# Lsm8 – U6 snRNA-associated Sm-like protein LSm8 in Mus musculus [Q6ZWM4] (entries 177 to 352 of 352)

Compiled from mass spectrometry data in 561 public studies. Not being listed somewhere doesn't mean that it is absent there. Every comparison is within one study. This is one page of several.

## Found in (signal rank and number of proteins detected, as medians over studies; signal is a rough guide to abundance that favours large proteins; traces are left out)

- liver — #2100 of 5300 (55 studies, middle half 1500 to 2600)
- T-cell blasts — #1900 of 4100 (1 study)
- fibroblasts — #2300 of 6400 (2 studies, 1600 to 3000)
- brown adipose tissue — #2100 of 5300 (6 studies, 1100 to 4400)
- C2C12 cells — #2300 of 6100 (2 studies, 1900 to 2600)
- olfactory bulb — #2000 of 4800 (2 studies, 1700 to 2400)
- preosteoclasts — #2200 of 5600 (1 study)
- head — #2300 of 5800 (1 study)
- hippocampus — #2200 of 5700 (20 studies, middle half 1900 to 3000)
- adipose tissue — #2400 of 6500 (1 study)
- hepatocytes — #1900 of 3900 (3 studies, 650 to 1900)
- nucleus accumbens — #2200 of 5400 (1 study)
- KP-1 cells — #1800 of 3600 (1 study)
- heart — #2100 of 4800 (18 studies, middle half 1600 to 2500)
- macrophages — #2300 of 5500 (2 studies, 1400 to 3200)
- frontal cortex — #2300 of 5400 (2 studies, 1700 to 2800)
- forebrain excitatory neurons — #2100 of 4700 (1 study)
- synovial fluid cells — #1700 of 3100 (1 study)
- podocytes — #1800 of 3500 (1 study)
- gastruloids — #2200 of 5000 (1 study)
- brainstem — #2200 of 5000 (2 studies, 1900 to 2500)
- granulosa cells — #1800 of 3200 (1 study)
- sciatic nerve — #2500 of 6400 (5 studies, 1500 to 3300)
- primary neurons — #3000 of 9200 (1 study)
- embryo head — #2700 of 7400 (1 study)
- kidney — #2400 of 5800 (18 studies, middle half 1700 to 2500)
- spinal cord stem cell cultures — #2200 of 4900 (1 study)
- MII oocytes — #2300 of 5200 (3 studies, 1500 to 2600)
- ileum — #2500 of 6100 (1 study)
- lung neutrophils — #2100 of 4000 (2 studies, 1500 to 2600)
- immortalized macrophages — #2300 of 4900 (1 study)
- colon epithelial cells — #2300 of 4700 (5 studies, 1400 to 5300)
- mesangial cells — #2000 of 3500 (1 study)
- brain — #2600 of 5900 (27 studies, middle half 1900 to 3500)
- blood basophils — #2000 of 3700 (1 study)
- embryo — #2500 of 5400 (2 studies, 2100 to 2800)
- pancreas — #2900 of 7400 (2 studies, 1900 to 3900)
- forepaw — #2000 of 3500 (1 study)
- cerebral cortex — #2800 of 6600 (9 studies, middle half 2000 to 2900)
- pancreatic cancer organoids — #2400 of 5100 (1 study)
- gastrocnemius muscle — #2200 of 4100 (3 studies, 2000 to 2500)
- lens — #1900 of 3100 (2 studies, 1800 to 2000)
- cecum — #2300 of 4200 (1 study)
- right ventricle — #2500 of 4900 (3 studies, 1800 to 3200)
- proximal colon — #2700 of 5900 (1 study)
- submandibular gland — #2200 of 3900 (1 study)
- Th2 cells — #3000 of 7200 (2 studies, 2900 to 3100)
- glomerular endothelial cells — #2200 of 4000 (1 study)
- distal colon — #2700 of 6000 (1 study)
- skeletal muscle — #2200 of 3800 (9 studies, middle half 1600 to 2400)
- dorsal root ganglion — #3400 of 8800 (2 studies, 3200 to 3600)
- hippocampal neurons — #3100 of 7300 (2 studies, 1700 to 4500)
- prefrontal cortex — #2900 of 6400 (1 study)
- late 2-cell embryo — #2700 of 5200 (2 studies, 2400 to 2900)
- osteoclasts — #2200 of 3400 (1 study)
- kidney glomerulus — #3500 of 8800 (1 study)
- cortex — #2400 of 4200 (3 studies, 1300 to 2500)
- thoracic aorta — #3300 of 7900 (1 study)
- liver-recruited macrophages — #2600 of 4600 (1 study)
- heart left ventricle — #2300 of 3600 (2 studies, 1400 to 3200)
- N9 microglia — #3100 of 6300 (1 study)
- left atrium — #2800 of 5300 (2 studies, 2600 to 3000)
- cortico-hippocampal neurons — #2500 of 4000 (1 study)
- diaphragm — #3100 of 6100 (1 study)
- lung tumor — #2800 of 5000 (2 studies, 2700 to 3000)
- right atrium — #3000 of 5500 (2 studies, 2800 to 3200)
- striatum — #3200 of 6100 (6 studies, 1200 to 6000)
- NSC-34 cells — #3200 of 6300 (1 study)
- late 1-cell embryo — #3000 of 5200 (2 studies, 2800 to 3200)
- MH22a cells — #3300 of 6300 (1 study)
- B16 cells — #3100 of 5600 (1 study)
- hippocampal graft (Homo sapiens with Mus musculus) — #3700 of 7600 (1 study)
- subcutaneous adipose tissue — #3300 of 6200 (2 studies, 1500 to 5200)
- fetal liver HSPCs — #2600 of 3800 (1 study)
- lymph node T cells — #3800 of 7000 (1 study)
- sperm — #3200 of 4700 (2 studies, 2800 to 3600)
- visceral adipose tissue — #3700 of 6300 (2 studies, 2500 to 4900)
- corpus callosum — #3400 of 5100 (2 studies, 3100 to 3600)
- spinal cord neural stem cells — #3600 of 5400 (1 study)
- liver sinusoidal endothelial cells — #3900 of 6500 (1 study)
- tenocytes — #3900 of 6200 (1 study)
- LLC cells — #3600 of 5500 (1 study)
- forebrain — #4300 of 7600 (1 study)
- thalamus — #4700 of 8800 (1 study)
- cortical astrocytes — #4400 of 6500 (1 study)
- lung fibroblasts — #4700 of 7100 (1 study)
- B16-F10 cells — #5000 of 7400 (1 study)

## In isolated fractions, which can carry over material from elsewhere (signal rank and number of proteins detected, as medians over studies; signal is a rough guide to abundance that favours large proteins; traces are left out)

- brain microvessels, microvascular fragments — #330 of 9100 (1 study)
- retina photoreceptor segments, photoreceptor segments — #200 of 3000 (1 study)
- stem cells, chromatin — #300 of 4300 (1 study)
- liver, nucleus — #300 of 2800 (1 study)
- brain, nucleus — #350 of 3100 (1 study)
- embryonic stem cells, acid-extracted histones — #250 of 1200 (1 study)
- bone marrow neutrophils, neutrophil extracellular traps — #540 of 4600 (1 study)
- embryonic fibroblasts, culture medium — #390 of 2200 (2 studies, 190 to 590)
- C2C12 cells, nucleus — #650 of 5800 (1 study)
- bone marrow neutrophils, neutrophil extracellular traps (Mus musculus with SFTS virus) — #570 of 4200 (1 study)
- iKras PDAC cells, RNA-bound proteins (OOPS interface) — #460 of 2600 (1 study)
- kidney, nuclear extract — #820 of 7200 (1 study)
- liver, nuclear extract — #810 of 6500 (1 study)
- mesothelial cells, cytosol — #670 of 4200 (1 study)
- pachytene/diplotene/diakinesis spermatocytes, chromatin — #480 of 2000 (1 study)
- retina outer nuclear layer, outer nuclear layer — #600 of 3200 (1 study)
- gonadal white adipocytes, culture medium — #940 of 6900 (1 study)
- embryonic stem cells, nucleus — #780 of 4200 (1 study)
- pluripotent stem cells, chromatin — #920 of 5600 (1 study)
- dental epithelium, nucleus — #580 of 2000 (1 study)
- hepatic stellate cells, cytosol — #770 of 3100 (1 study)
- small intestinal epithelial cells, cytosol — #1000 of 4900 (1 study)
- bone marrow, cytoplasm — #1300 of 7300 (1 study)
- hepatic stellate cells, membranes — #930 of 3900 (1 study)
- cancer-associated fibroblasts, culture medium — #880 of 3400 (1 study)
- lung, nuclear extract — #1400 of 7400 (1 study)
- mesothelial cells, membranes — #1300 of 6000 (1 study)
- embryonic stem cells, chromatin — #1400 of 6100 (2 studies, 790 to 1900)
- small intestinal epithelial cells, membranes — #1500 of 6400 (1 study)
- C2C12 cells, cytoplasm — #1600 of 6900 (1 study)
- cortical neuron soma, soma — #1600 of 5800 (1 study)
- cerebral cortex, cytosol — #2100 of 8200 (1 study)
- bone marrow, membranes — #2300 of 8500 (1 study)

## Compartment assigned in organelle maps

- nucleus — liver, RAW264.7 cells

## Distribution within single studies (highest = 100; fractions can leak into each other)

- right atrium 100, left atrium 91, right ventricle 51, left ventricle 23
- thymus 100, spleen 99, lung 19
- morula 100, blastocyst 85, 4-cell embryo 67, 8-cell embryo 56, down to late 1-cell embryo 40
- liver nucleus 100, brain nucleus 74, liver pericentric heterochromatin 3, brain pericentric heterochromatin 2
- microglia 100, BV-2 cells 32, cultured microglia 12
- kidney 100, liver 94, small intestine 88, large intestine 81, down to spleen 26
- paw skin 100, dorsal spinal cord 81, dorsal root ganglion 54, sciatic nerve 50
- olfactory bulb 100, cerebellum 87, frontal cortex 76, tectum 60, down to septum 38
- fractions of 4T1 cells: large extracellular vesicles 100, 2800 g pellet 77, small extracellular vesicles 44, blebbisomes 37, down to motile vesicles 19

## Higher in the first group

- conditioned medium of lethally irradiated mouse 3T3-J2 fibroblast feeder cells; low-quality vs standard-quality feeder layer, medium at 6 h: 3.6x (n=3)
- secreted proteins in concentrated culture supernatant of mouse 9091 pancreatic cancer cells; trametinib plus nintedanib (3 days) vs untreated: 1.7x (n=3)
- secreted proteins in concentrated culture supernatant of mouse 9091 pancreatic cancer cells; trametinib plus nintedanib (7 days) vs untreated: 1.8x (n=3)
- blastocysts from C57BL/6J female x PWK/PhJ male mice, cultured in vitro from 8-cell embryos vs full-grown oocytes of C57BL/6J female mice; blastocyst vs full-grown oocyte: 3.6x (n=2)
- cochleae of male BALB/c mice vs cochleae of adult male BALB/c mice; neonatal vs normal-hearing adult: 2.9x (n=3)
- mouse embryonic stem cell-derived gastruloids; 120 h vs 0 h: 1.6x (n=3)
- kidney of adult mice; unilateral ureteral obstruction vs sham operation: quantified only in UUO (n=5)
- left ventricle of adult mice; high-fat diet, L-NAME and chronic hypoxia vs standard chow diet: 1.6x (n=5)
- left ventricle of adult mice; chronic hypoxia added to high-fat diet and L-NAME vs high-fat diet and L-NAME alone: 1.7x (n=5)
- whole lenses of postnatal day 30 C57BL/6J mice vs whole lenses of postnatal day 1 C57BL/6J mice; postnatal day 30 vs postnatal day 1, wild type: 1.4x (n=3)
- mouse NIH-3T3 fibroblasts; valinomycin with oleic acid vs valinomycin alone: quantified only in Valinomycin + oleic acid (n=3)
- superior mesenteric artery of 14-week-old mice; smooth muscle-specific LRP1 knockout vs wild type: quantified only in LRP1 knockout (n=4)

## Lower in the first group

- 3T3-L1 adipocytes differentiated in culture; Lactobacillus reuteri lysate vs untreated, day 8 of differentiation: 3.5x (n=4)
- B cells purified from lymph nodes of adult C57BL/6 mice; anti-CD40 + IL-4 (40 h) vs naive: 1.7x (n=3)
- primary CD4+ T cells from mice transduced with an empty vector; CD3/CD28 activation for 48 h vs non-stimulated, empty vector: 1.7x (n=4)
- CD8+ T cells from wild-type mice; CD3/CD28 stimulation for 48 h vs not stimulated, Foxk1 knockout: 1.7x (n=4)
- EpCAM+ colonic epithelial cells sorted from distal colon of C57BL/6 mice; CRM12 C. rodentium-attached cells (6 dpi) vs uninfected: 1.5x (n=3)
- cultured mouse cells with wild-type ZNG1; Beng50 vs untreated, wild-type cells: 2.3x (n=4)
- mouse E14Tg2a embryonic stem cells; serum/LIF steady state vs 2iL ground state: 1.7x (n=3)
- mouse E14Tg2a embryonic stem cells; 2iL to serum/LIF for 3 days vs 2iL: 1.8x (n=3)
- kidney of C57BL/6J mice; 4 weeks vs 1 week of age: 1.6x (n=10)
- mouse kidney medullary (KM) cells; ethanol vs untreated, in Bbs4 knockout cells: 1.7x (n=3)
- liver of mice; long-acting glucagon analogue vs vehicle, chow diet: 1.6x (n=4)
- neocortex lysate of CD-1 mice; P0 vs E17: 1.5x (n=3)
- mouse NIH-3T3 fibroblasts; valinomycin vs vehicle: quantified only in DMSO control (n=3)
- mouse NIH/3T3 fibroblasts; cycloheximide vs control: 1.7x (n=4)
- pancreatic islets of female mice; beta-cell Vps41 knockout vs floxed control: 1.5x (n=3)
- primary hepatocytes isolated from liver of adult male C57BL/6NTac mice and 2D-cultured vs liver of adult male C57BL/6NTac mice; 24 h 2D culture of primary hepatocytes vs whole liver: 3.6x (n=8)
- sciatic nerve of C57BL/6J mice; 14-week-old vs 4-week-old females: 1.5x (n=3)
- flow-sorted splenic CD4+ T cells from Plasmodium chabaudi-infected mice at day 6 of infection; activated (CD11a-positive) vs control (CD11a-negative) CD4+ T cells, in wild-type mice: 1.7x (n=3)
- flow-sorted splenic CD4+ T cells from Plasmodium chabaudi-infected mice at day 6 of infection; activated (CD11a-positive) vs control (CD11a-negative) CD4+ T cells, in P2rx7 knockout mice: 1.9x (n=3)

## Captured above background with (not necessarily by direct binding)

- anti-FLAG pull-downs from crosslinked chromatin of mouse embryonic stem cells; wild-type Morc3-3xFLAG rescue pull-down vs untagged control pull-down: quantified only in Morc3 wt rescue (n=3)
- benzonase-treated chromatin immunoprecipitates from formaldehyde-crosslinked liver of C57BL/6N mice; BMAL1 pull-down vs IgG control, with benzonase: quantified only in BMAL1 (n=4)

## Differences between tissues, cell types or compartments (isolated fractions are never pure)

- extracellular vesicles from mouse 4T1 breast cancer cells; MoVes vs large EVs: 5.6x lower (n=3)
- Mus musculus brain; pericentric heterochromatin vs whole nuclei, brain: 38x lower (n=3)
- Mus musculus; isolated brain endothelial cells vs full brain tissue: 3x higher (n=4)
- Mus musculus; GFP-positive interneurons vs GFP-negative cells, both sham: 1.6x lower (n=6)
- heart tissue of mice; left atrium vs left ventricle: 3.9x higher (n=3)
- Mus musculus liver; pericentric heterochromatin vs whole nuclei, liver: 30x lower (n=3)
- mouse neural stem cells; nucleus vs whole cell input: 1.7x higher (n=4)
- Mus musculus; pDC vs cDC2: 4.1x higher (n=4)
- Mus musculus; outer nuclear layer vs photoreceptor segments, in control mice: 3.9x lower (n=6)
- heart tissue of mice; right atrium vs right ventricle: 1.9x higher (n=3)
- Mus musculus T-cell blasts; TIS vs parental cell lysate: quantified only in CD4 T cells (n=3)
- Mus musculus T-cell blasts; TIS vs parental cell lysate: quantified only in CD8 T cells (n=3)
- Mus musculus T-cell blasts; exosomes vs parental cell lysate: 5.6x lower (n=3)